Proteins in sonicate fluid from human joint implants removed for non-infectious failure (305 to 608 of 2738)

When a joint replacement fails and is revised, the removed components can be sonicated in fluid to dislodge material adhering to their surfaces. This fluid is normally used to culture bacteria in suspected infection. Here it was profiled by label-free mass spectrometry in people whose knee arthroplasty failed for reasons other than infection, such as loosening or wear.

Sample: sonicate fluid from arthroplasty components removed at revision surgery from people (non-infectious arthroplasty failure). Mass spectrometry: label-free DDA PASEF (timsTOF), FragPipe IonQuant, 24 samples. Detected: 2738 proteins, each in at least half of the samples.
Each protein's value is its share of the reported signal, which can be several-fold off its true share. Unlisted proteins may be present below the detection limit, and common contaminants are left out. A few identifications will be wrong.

| gene name | protein name | amount (%) | seen in |
| --- | --- | --- | --- |
| HLA-A | HLA class I histocompatibility antigen, A alpha chain | 0.029 | 24/24 |
| F12 | Coagulation factor XII | 0.029 | 24/24 |
| ALDH3A2 | Aldehyde dehydrogenase family 3 member A2 | 0.029 | 24/24 |
| RPL7 | Large ribosomal subunit protein uL30 | 0.029 | 24/24 |
| ALDH1A1 | Aldehyde dehydrogenase 1A1 | 0.028 | 24/24 |
| LMNB1 | Lamin-B1 | 0.028 | 23/24 |
| ST13 | Hsc70-interacting protein | 0.028 | 24/24 |
| HBG2 | Hemoglobin subunit gamma-2 | 0.028 | 24/24 |
| ARHGDIB | Rho GDP-dissociation inhibitor 2 | 0.028 | 24/24 |
| MXRA5 | Matrix-remodeling-associated protein 5 | 0.028 | 24/24 |
| IGFALS | Insulin-like growth factor-binding protein complex acid labile subunit | 0.028 | 24/24 |
| LRP1 | Prolow-density lipoprotein receptor-related protein 1 | 0.028 | 24/24 |
| H3-7 | Histone H3-7 | 0.028 | 24/24 |
| GPNMB | Transmembrane glycoprotein NMB | 0.028 | 24/24 |
| MMP2 | 72 kDa type IV collagenase | 0.028 | 24/24 |
| DDOST | Dolichyl-diphosphooligosaccharide--protein glycosyltransferase 48 kDa subunit | 0.028 | 24/24 |
| APOC1 | Apolipoprotein C-I | 0.027 | 24/24 |
| XRCC5 | X-ray repair cross-complementing protein 5 | 0.027 | 24/24 |
| LAP3 | Cytosol aminopeptidase | 0.027 | 24/24 |
| CAPZB | F-actin-capping protein subunit beta | 0.027 | 24/24 |
| MNDA | Myeloid cell nuclear differentiation antigen | 0.027 | 24/24 |
| RPN2 | Dolichyl-diphosphooligosaccharide--protein glycosyltransferase subunit 2 | 0.027 | 24/24 |
| EZR | Ezrin | 0.027 | 24/24 |
| ACADVL | Very long-chain specific acyl-CoA dehydrogenase, mitochondrial | 0.027 | 24/24 |
| TYMP | Thymidine phosphorylase | 0.027 | 24/24 |
| SAA4 | Serum amyloid A-4 protein | 0.027 | 24/24 |
| CD163 | Scavenger receptor cysteine-rich type 1 protein M130 | 0.026 | 23/24 |
| VDAC2 | Non-selective voltage-gated ion channel VDAC2 | 0.026 | 24/24 |
| HNRNPD | Heterogeneous nuclear ribonucleoprotein D0 | 0.026 | 24/24 |
| THBS1 | Thrombospondin-1 | 0.026 | 24/24 |
| PFKL | ATP-dependent 6-phosphofructokinase, liver type | 0.026 | 24/24 |
| GPX1 | Glutathione peroxidase 1 | 0.026 | 24/24 |
| HNRNPC | Heterogeneous nuclear ribonucleoproteins C1/C2 | 0.026 | 24/24 |
| CDC42 | Cell division control protein 42 homolog | 0.026 | 24/24 |
| ACTR2 | Actin-related protein 2 | 0.026 | 24/24 |
| ESYT1 | Extended synaptotagmin-1 | 0.026 | 24/24 |
| TUBB4B | Tubulin beta-4B chain | 0.026 | 24/24 |
| ELANE | Neutrophil elastase | 0.026 | 24/24 |
| TUFM | Elongation factor Tu, mitochondrial | 0.026 | 23/24 |
| RHOA | Transforming protein RhoA | 0.026 | 24/24 |
| CKAP4 | Cytoskeleton-associated protein 4 | 0.026 | 24/24 |
| CAVIN1 | Caveolae-associated protein 1 | 0.026 | 24/24 |
| SELENBP1 | Methanethiol oxidase | 0.025 | 24/24 |
| QSOX1 | Sulfhydryl oxidase 1 | 0.025 | 24/24 |
| ACLY | ATP-citrate synthase | 0.025 | 24/24 |
| HLA-DRB1 | HLA class II histocompatibility antigen, DRB1 beta chain | 0.025 | 23/24 |
| PRKDC | DNA-dependent protein kinase catalytic subunit | 0.025 | 23/24 |
| SERPINB1 | Leukocyte elastase inhibitor | 0.025 | 24/24 |
| RPSA | Small ribosomal subunit protein uS2 | 0.025 | 24/24 |
| GNB2 | Guanine nucleotide-binding protein G(I)/G(S)/G(T) subunit beta-2 | 0.025 | 24/24 |
| RPL7A | Large ribosomal subunit protein eL8 | 0.025 | 24/24 |
| EIF5A | Eukaryotic translation initiation factor 5A-1 | 0.024 | 24/24 |
| PCBP1 | Poly(rC)-binding protein 1 | 0.024 | 24/24 |
| RPS3A | Small ribosomal subunit protein eS1 | 0.024 | 24/24 |
| RAB7A | Ras-related protein Rab-7a | 0.024 | 24/24 |
| OGDH | 2-oxoglutarate dehydrogenase complex component E1 | 0.024 | 22/24 |
| CCT2 | T-complex protein 1 subunit beta | 0.024 | 24/24 |
| ECM1 | Extracellular matrix protein 1 | 0.023 | 24/24 |
| COPA | Coatomer subunit alpha | 0.023 | 24/24 |
| FMOD | Fibromodulin | 0.023 | 24/24 |
| AOC3 | Amine oxidase [copper-containing] 3 | 0.023 | 16/24 |
| RBP4 | Retinol-binding protein 4 | 0.023 | 24/24 |
| RPL4 | Large ribosomal subunit protein uL4 | 0.023 | 24/24 |
| CD44 | CD44 antigen | 0.023 | 24/24 |
| ERO1A | ERO1-like protein alpha | 0.023 | 24/24 |
| C4A | Complement C4-A | 0.023 | 24/24 |
| ANXA11 | Annexin A11 | 0.023 | 24/24 |
| RBMX | RNA-binding motif protein, X chromosome | 0.023 | 21/24 |
| ACAA2 | 3-ketoacyl-CoA thiolase, mitochondrial | 0.023 | 22/24 |
| CTSZ | Cathepsin Z | 0.023 | 24/24 |
| CAND1 | Cullin-associated NEDD8-dissociated protein 1 | 0.023 | 24/24 |
| RACK1 | Small ribosomal subunit protein RACK1 | 0.023 | 24/24 |
| COL2A1 | Collagen alpha-1(II) chain | 0.022 | 19/24 |
| APMAP | Adipocyte plasma membrane-associated protein | 0.022 | 24/24 |
| RAP1B | Ras-related protein Rap-1b | 0.022 | 24/24 |
| CAPZA1 | F-actin-capping protein subunit alpha-1 | 0.022 | 24/24 |
| ERP29 | Endoplasmic reticulum resident protein 29 | 0.022 | 23/24 |
| PHB2 | Prohibitin-2 | 0.022 | 24/24 |
| PTPN6 | Tyrosine-protein phosphatase non-receptor type 6 | 0.022 | 24/24 |
| VWF | von Willebrand factor | 0.022 | 24/24 |
| SPTAN1 | Spectrin alpha chain, non-erythrocytic 1 | 0.022 | 23/24 |
| RPL6 | Large ribosomal subunit protein eL6 | 0.022 | 24/24 |
| IGHV4-34 | Immunoglobulin heavy variable 4-34 | 0.022 | 24/24 |
| ITGB1 | Integrin beta-1 | 0.022 | 23/24 |
| PTMA | Prothymosin alpha | 0.021 | 24/24 |
| CNDP2 | Cytosolic non-specific dipeptidase | 0.021 | 24/24 |
| PSAP | Prosaposin | 0.021 | 22/24 |
| F10 | Coagulation factor X | 0.021 | 24/24 |
| WARS1 | Tryptophan--tRNA ligase, cytoplasmic | 0.021 | 24/24 |
| SEPTIN2 | Septin-2 | 0.021 | 24/24 |
| RAB5C | Ras-related protein Rab-5C | 0.021 | 24/24 |
| RPL5 | Large ribosomal subunit protein uL18 | 0.021 | 24/24 |
| NAGK | N-acetyl-D-glucosamine kinase | 0.021 | 24/24 |
| DHX9 | ATP-dependent RNA helicase A | 0.021 | 24/24 |
| CCT3 | T-complex protein 1 subunit gamma | 0.021 | 24/24 |
| ITGAX | Integrin alpha-X | 0.021 | 24/24 |
| APOD | Apolipoprotein D | 0.021 | 24/24 |
| CRP | C-reactive protein | 0.021 | 23/24 |
| CKB | Creatine kinase B-type | 0.021 | 23/24 |
| RPS2 | Small ribosomal subunit protein uS5 | 0.021 | 24/24 |
| PRKCSH | Glucosidase 2 subunit beta | 0.021 | 24/24 |
| CS | Citrate synthase, mitochondrial | 0.021 | 24/24 |
| CFD | Complement factor D | 0.021 | 24/24 |
| AP2B1 | AP-2 complex subunit beta | 0.021 | 24/24 |
| RPL10 | Large ribosomal subunit protein uL16 | 0.021 | 24/24 |
| IGKV3-7 | Probable non-functional immunoglobulin kappa variable 3-7 | 0.021 | 24/24 |
| TMED10 | Transmembrane emp24 domain-containing protein 10 | 0.02 | 24/24 |
| MDH1 | Malate dehydrogenase, cytoplasmic | 0.02 | 24/24 |
| ME2 | NAD-dependent malic enzyme, mitochondrial | 0.02 | 23/24 |
| TXN | Thioredoxin | 0.02 | 24/24 |
| RPL27 | Large ribosomal subunit protein eL27 | 0.02 | 24/24 |
| FABP5 | Fatty acid-binding protein 5 | 0.02 | 23/24 |
| AEBP1 | Adipocyte enhancer-binding protein 1 | 0.02 | 24/24 |
| ATP5PD | ATP synthase peripheral stalk subunit d, mitochondrial | 0.02 | 22/24 |
| PGM1 | Phosphoglucomutase-1 | 0.02 | 24/24 |
| CBR1 | Carbonyl reductase [NADPH] 1 | 0.02 | 24/24 |
| YWHAH | 14-3-3 protein eta | 0.02 | 24/24 |
| CAPN1 | Calpain-1 catalytic subunit | 0.02 | 24/24 |
| ITIH3 | Inter-alpha-trypsin inhibitor heavy chain H3 | 0.02 | 24/24 |
| YWHAG | 14-3-3 protein gamma | 0.02 | 24/24 |
| F9 | Coagulation factor IX | 0.02 | 24/24 |
| COL15A1 | Collagen alpha-1(XV) chain | 0.02 | 24/24 |
| IMMT | MICOS complex subunit MIC60 | 0.02 | 23/24 |
| ATP5PO | ATP synthase peripheral stalk subunit OSCP, mitochondrial | 0.02 | 23/24 |
| RPS16 | Small ribosomal subunit protein uS9 | 0.02 | 24/24 |
| IGKV4-1 | Immunoglobulin kappa variable 4-1 | 0.02 | 24/24 |
| NCEH1 | Neutral cholesterol ester hydrolase 1 | 0.019 | 23/24 |
| B2M | Beta-2-microglobulin | 0.019 | 24/24 |
| IGHV3-30 | Immunoglobulin heavy variable 3-30 | 0.019 | 24/24 |
| CCT8 | T-complex protein 1 subunit theta | 0.019 | 24/24 |
| ATL3 | Atlastin-3 | 0.019 | 24/24 |
| RPLP0 | Large ribosomal subunit protein uL10 | 0.019 | 24/24 |
| ATP2A2 | Sarcoplasmic/endoplasmic reticulum calcium ATPase 2 | 0.019 | 23/24 |
| PLIN3 | Perilipin-3 | 0.019 | 24/24 |
| PEBP1 | Phosphatidylethanolamine-binding protein 1 | 0.019 | 24/24 |
| RAB11B | Ras-related protein Rab-11B | 0.019 | 24/24 |
| SFPQ | Splicing factor, proline- and glutamine-rich | 0.019 | 24/24 |
| ACSL1 | Long-chain-fatty-acid--CoA ligase 1 | 0.019 | 22/24 |
| PDCD6IP | Programmed cell death 6-interacting protein | 0.019 | 24/24 |
| PSME1 | Proteasome activator complex subunit 1 | 0.019 | 24/24 |
| AKR1A1 | Aldo-keto reductase family 1 member A1 | 0.019 | 24/24 |
| PSMA1 | Proteasome subunit alpha type-1 | 0.019 | 24/24 |
| DPYSL3 | Dihydropyrimidinase-related protein 3 | 0.019 | 24/24 |
| IGKV2-40 | Immunoglobulin kappa variable 2-40 | 0.019 | 24/24 |
| HEXB | Beta-hexosaminidase subunit beta | 0.019 | 23/24 |
| RPS13 | Small ribosomal subunit protein uS15 | 0.018 | 24/24 |
| PRDX3 | Thioredoxin-dependent peroxide reductase, mitochondrial | 0.018 | 23/24 |
| ARL6IP5 | PRA1 family protein 3 | 0.018 | 24/24 |
| TUBB3 | Tubulin beta-3 chain | 0.018 | 24/24 |
| VPS35 | Vacuolar protein sorting-associated protein 35 | 0.018 | 24/24 |
| MYL12B | Myosin regulatory light chain 12B | 0.018 | 24/24 |
| CLEC3B | Tetranectin | 0.018 | 24/24 |
| CCT4 | T-complex protein 1 subunit delta | 0.018 | 24/24 |
| KCTD12 | BTB/POZ domain-containing protein KCTD12 | 0.018 | 24/24 |
| PARK7 | Parkinson disease protein 7 | 0.018 | 24/24 |
| FSCN1 | Fascin | 0.018 | 24/24 |
| RPL15 | Large ribosomal subunit protein eL15 | 0.018 | 24/24 |
| PLIN1 | Perilipin-1 | 0.018 | 16/24 |
| ASPH | Aspartyl/asparaginyl beta-hydroxylase | 0.018 | 24/24 |
| PPP2R1A | Serine/threonine-protein phosphatase 2A 65 kDa regulatory subunit A alpha isoform | 0.018 | 24/24 |
| H1-4 | Histone H1.4 | 0.018 | 24/24 |
| PLOD1 | Procollagen-lysine,2-oxoglutarate 5-dioxygenase 1 | 0.018 | 24/24 |
| PRDX5 | Peroxiredoxin-5, mitochondrial | 0.018 | 24/24 |
| SERPINB6 | Serpin B6 | 0.018 | 24/24 |
| BLVRA | Biliverdin reductase A | 0.017 | 24/24 |
| RPL18 | Large ribosomal subunit protein eL18 | 0.017 | 24/24 |
| HNRNPH1 | Heterogeneous nuclear ribonucleoprotein H | 0.017 | 24/24 |
| IGHV3-15 | Immunoglobulin heavy variable 3-15 | 0.017 | 24/24 |
| PNP | Purine nucleoside phosphorylase | 0.017 | 24/24 |
| TMSB4X | Thymosin beta-4 | 0.017 | 24/24 |
| CILP | Cartilage intermediate layer protein 1 | 0.017 | 23/24 |
| MYO1C | Unconventional myosin-Ic | 0.017 | 23/24 |
| NONO | Non-POU domain-containing octamer-binding protein | 0.017 | 22/24 |
| COL3A1 | Collagen alpha-1(III) chain | 0.017 | 24/24 |
| HLA-DRA | HLA class II histocompatibility antigen, DR alpha chain | 0.017 | 24/24 |
| APOC3 | Apolipoprotein C-III | 0.017 | 24/24 |
| VASP | Vasodilator-stimulated phosphoprotein | 0.017 | 24/24 |
| IGHV3-7 | Immunoglobulin heavy variable 3-7 | 0.017 | 24/24 |
| RPS8 | Small ribosomal subunit protein eS8 | 0.017 | 24/24 |
| TCP1 | T-complex protein 1 subunit alpha | 0.017 | 24/24 |
| KPNB1 | Importin subunit beta-1 | 0.017 | 24/24 |
| H2AZ1 | Histone H2A.Z | 0.017 | 24/24 |
| RTN4 | Reticulon-4 | 0.017 | 24/24 |
| SPTBN1 | Spectrin beta chain, non-erythrocytic 1 | 0.017 | 23/24 |
| YWHAQ | 14-3-3 protein theta | 0.017 | 24/24 |
| COPG1 | Coatomer subunit gamma-1 | 0.017 | 24/24 |
| RPS7 | Small ribosomal subunit protein eS7 | 0.017 | 24/24 |
| RPL10A | Large ribosomal subunit protein uL1 | 0.017 | 24/24 |
| COX4I1 | Cytochrome c oxidase subunit 4 isoform 1, mitochondrial | 0.017 | 22/24 |
| RAC2 | Ras-related C3 botulinum toxin substrate 2 | 0.017 | 24/24 |
| PFKP | ATP-dependent 6-phosphofructokinase, platelet type | 0.017 | 24/24 |
| PTBP1 | Polypyrimidine tract-binding protein 1 | 0.016 | 23/24 |
| ALDOC | Fructose-bisphosphate aldolase C | 0.016 | 23/24 |
| RAB1B | Ras-related protein Rab-1B | 0.016 | 24/24 |
| RAB14 | Ras-related protein Rab-14 | 0.016 | 24/24 |
| RAB10 | Ras-related protein Rab-10 | 0.016 | 24/24 |
| CYCS | Cytochrome c | 0.016 | 23/24 |
| IGHV3-9 | Immunoglobulin heavy variable 3-9 | 0.016 | 24/24 |
| CFI | Complement factor I | 0.016 | 24/24 |
| PABPC1 | Polyadenylate-binding protein 1 | 0.016 | 24/24 |
| CHI3L1 | Chitinase-3-like protein 1 | 0.016 | 24/24 |
| RPL11 | Large ribosomal subunit protein uL5 | 0.016 | 24/24 |
| TXNDC5 | Thioredoxin domain-containing protein 5 | 0.016 | 23/24 |
| HK3 | Hexokinase-3 | 0.016 | 23/24 |
| STIP1 | Stress-induced-phosphoprotein 1 | 0.016 | 22/24 |
| H2BC20P | Putative histone H2B type 2-C | 0.016 | 24/24 |
| CHIT1 | Chitotriosidase-1 | 0.016 | 21/24 |
| ESD | S-formylglutathione hydrolase | 0.016 | 24/24 |
| HMOX1 | Heme oxygenase 1 | 0.016 | 24/24 |
| UQCRC1 | Cytochrome b-c1 complex subunit 1, mitochondrial | 0.016 | 23/24 |
| AK1 | Adenylate kinase isoenzyme 1 | 0.016 | 24/24 |
| HLA-B | HLA class I histocompatibility antigen, B alpha chain | 0.016 | 24/24 |
| PSMA7 | Proteasome subunit alpha type-7 | 0.016 | 24/24 |
| RPL3 | Large ribosomal subunit protein uL3 | 0.016 | 24/24 |
| CFHR1 | Complement factor H-related protein 1 | 0.015 | 24/24 |
| RPLP2 | Large ribosomal subunit protein P2 | 0.015 | 23/24 |
| TUBB6 | Tubulin beta-6 chain | 0.015 | 24/24 |
| SDHA | Succinate dehydrogenase [ubiquinone] flavoprotein subunit, mitochondrial | 0.015 | 21/24 |
| ARPC4 | Actin-related protein 2/3 complex subunit 4 | 0.015 | 24/24 |
| LACTB | Serine beta-lactamase-like protein LACTB, mitochondrial | 0.015 | 23/24 |
| UQCRC2 | Cytochrome b-c1 complex subunit 2, mitochondrial | 0.015 | 24/24 |
| LRG1 | Leucine-rich alpha-2-glycoprotein | 0.015 | 23/24 |
| DDX17 | Probable ATP-dependent RNA helicase DDX17 | 0.015 | 24/24 |
| UGP2 | UTP--glucose-1-phosphate uridylyltransferase | 0.015 | 24/24 |
| ACAT1 | Acetyl-CoA acetyltransferase, mitochondrial | 0.015 | 23/24 |
| PLIN4 | Perilipin-4 | 0.015 | 18/24 |
| SEC22B | Vesicle-trafficking protein SEC22b | 0.015 | 24/24 |
| ANXA7 | Annexin A7 | 0.015 | 24/24 |
| RPS15A | Small ribosomal subunit protein uS8 | 0.015 | 24/24 |
| PYGL | Glycogen phosphorylase, liver form | 0.015 | 24/24 |
| SEPTIN7 | Septin-7 | 0.015 | 24/24 |
| SLC25A24 | Mitochondrial adenyl nucleotide antiporter SLC25A24 | 0.015 | 22/24 |
| ACTR1A | Alpha-centractin | 0.015 | 24/24 |
| USP19 | Ubiquitin carboxyl-terminal hydrolase 19 | 0.015 | 21/24 |
| SH3BGRL3 | SH3 domain-binding glutamic acid-rich-like protein 3 | 0.015 | 24/24 |
| AP2M1 | AP-2 complex subunit mu | 0.015 | 23/24 |
| CYP27A1 | Sterol 26-hydroxylase, mitochondrial | 0.015 | 23/24 |
| F11 | Coagulation factor XI | 0.015 | 24/24 |
| CCT7 | T-complex protein 1 subunit eta | 0.015 | 24/24 |
| SFXN3 | Sideroflexin-3 | 0.015 | 23/24 |
| PSME2 | Proteasome activator complex subunit 2 | 0.015 | 24/24 |
| TIMP1 | Metalloproteinase inhibitor 1 | 0.015 | 24/24 |
| NNT | NAD(P) transhydrogenase, mitochondrial | 0.015 | 23/24 |
| HYOU1 | Hypoxia up-regulated protein 1 | 0.015 | 24/24 |
| RPS11 | Small ribosomal subunit protein uS17 | 0.015 | 24/24 |
| CYBB | NADPH oxidase 2 | 0.014 | 24/24 |
| LAMP1 | Lysosome-associated membrane glycoprotein 1 | 0.014 | 24/24 |
| LSP1 | Lymphocyte-specific protein 1 | 0.014 | 24/24 |
| CYFIP1 | Cytoplasmic FMR1-interacting protein 1 | 0.014 | 24/24 |
| ETFA | Electron transfer flavoprotein subunit alpha, mitochondrial | 0.014 | 22/24 |
| HSPA4 | Heat shock 70 kDa protein 4 | 0.014 | 23/24 |
| RPL18A | Large ribosomal subunit protein eL20 | 0.014 | 24/24 |
| RPL13 | Large ribosomal subunit protein eL13 | 0.014 | 24/24 |
| UGDH | UDP-glucose 6-dehydrogenase | 0.014 | 24/24 |
| CCT6A | T-complex protein 1 subunit zeta | 0.014 | 24/24 |
| S100A6 | Protein S100-A6 | 0.014 | 24/24 |
| LMNB2 | Lamin-B2 | 0.014 | 23/24 |
| AHCY | Adenosylhomocysteinase | 0.014 | 24/24 |
| PTPRC | Receptor-type tyrosine-protein phosphatase C | 0.014 | 22/24 |
| PDXK | Pyridoxal kinase | 0.014 | 24/24 |
| CAPNS1 | Calpain small subunit 1 | 0.014 | 24/24 |
| SLC25A11 | Mitochondrial 2-oxoglutarate/malate carrier protein | 0.014 | 23/24 |
| H1-0 | Histone H1.0 | 0.014 | 23/24 |
| LRPPRC | Leucine-rich PPR motif-containing protein, mitochondrial | 0.014 | 21/24 |
| CALU | Calumenin | 0.014 | 21/24 |
| APOL1 | Apolipoprotein L1 | 0.014 | 24/24 |
| CAPN2 | Calpain-2 catalytic subunit | 0.014 | 24/24 |
| ATP5PB | ATP synthase peripheral stalk subunit b, mitochondrial | 0.014 | 23/24 |
| RPL12 | Large ribosomal subunit protein uL11 | 0.014 | 24/24 |
| RPL9 | Large ribosomal subunit protein uL6 | 0.014 | 24/24 |
| AZU1 | Azurocidin | 0.014 | 23/24 |
| HDLBP | Vigilin | 0.014 | 24/24 |
| PA2G4 | Proliferation-associated protein 2G4 | 0.014 | 24/24 |
| DBNL | Drebrin-like protein | 0.014 | 24/24 |
| PLEK | Pleckstrin | 0.014 | 23/24 |
| FAHD1 | Oxaloacetate tautomerase FAHD1, mitochondrial | 0.013 | 20/24 |
| SUN2 | SUN domain-containing protein 2 | 0.013 | 23/24 |
| DLST | Dihydrolipoyllysine-residue succinyltransferase component of 2-oxoglutarate dehydrogenase complex, mitochondrial | 0.013 | 23/24 |
| PLD3 | 5'-3' exonuclease PLD3 | 0.013 | 24/24 |
| HNRNPL | Heterogeneous nuclear ribonucleoprotein L | 0.013 | 23/24 |
| ARPC3 | Actin-related protein 2/3 complex subunit 3 | 0.013 | 24/24 |
| HDGF | Hepatoma-derived growth factor | 0.013 | 22/24 |
| ASAH1 | Acid ceramidase | 0.013 | 21/24 |
| IGKV3-11 | Immunoglobulin kappa variable 3-11 | 0.013 | 24/24 |
| SCP2 | Sterol carrier protein 2 | 0.013 | 24/24 |
| AKR1B1 | Aldo-keto reductase family 1 member B1 | 0.013 | 24/24 |
| ATIC | Bifunctional purine biosynthesis protein ATIC | 0.013 | 24/24 |
| AP2A1 | AP-2 complex subunit alpha-1 | 0.013 | 24/24 |
| PRDX4 | Peroxiredoxin-4 | 0.013 | 23/24 |
| TMEM43 | Transmembrane protein 43 | 0.013 | 24/24 |
| VAPA | Vesicle-associated membrane protein-associated protein A | 0.013 | 24/24 |
| EPB41L2 | Band 4.1-like protein 2 | 0.013 | 23/24 |
| COL18A1 | Collagen alpha-1(XVIII) chain | 0.013 | 24/24 |
| RAB2A | Ras-related protein Rab-2A | 0.013 | 23/24 |
| PHB1 | Prohibitin 1 | 0.013 | 24/24 |
| COL5A1 | Collagen alpha-1(V) chain | 0.013 | 24/24 |
| HNRNPR | Heterogeneous nuclear ribonucleoprotein R | 0.013 | 23/24 |
| MPP1 | 55 kDa erythrocyte membrane protein | 0.013 | 24/24 |
| SNX2 | Sorting nexin-2 | 0.013 | 24/24 |
| H2AC21 | Histone H2A type 2-B | 0.013 | 24/24 |
| CCT5 | T-complex protein 1 subunit epsilon | 0.013 | 24/24 |
| TSPO | Translocator protein | 0.013 | 24/24 |
| HMGB2 | High mobility group protein B2 | 0.012 | 22/24 |
| ALDH9A1 | 4-trimethylaminobutyraldehyde dehydrogenase | 0.012 | 22/24 |